# Staphylococcus aureus SAOUHSC_02886 – N-acetyltransferase domain-containing protein

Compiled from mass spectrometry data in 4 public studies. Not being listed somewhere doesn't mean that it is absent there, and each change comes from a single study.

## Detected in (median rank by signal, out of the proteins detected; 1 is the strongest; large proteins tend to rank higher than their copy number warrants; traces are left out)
  cultured cells; #880 of 1600 (2 studies, 780 to 990)

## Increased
  TiO2 nanotube surface vs plain 3D-printed titanium surface — Staphylococcus aureus NCTC 8325 bacteria adhered to 3D-printed Ti-6Al-4V ELI surfaces for 8 h — quantified only in TiO2 nanotubes (n=3)

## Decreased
  3.13 µM I16 vs DMSO, exponential phase — Staphylococcus aureus NCTC 8325 cultures in exponential growth phase — 1.6x (n=3)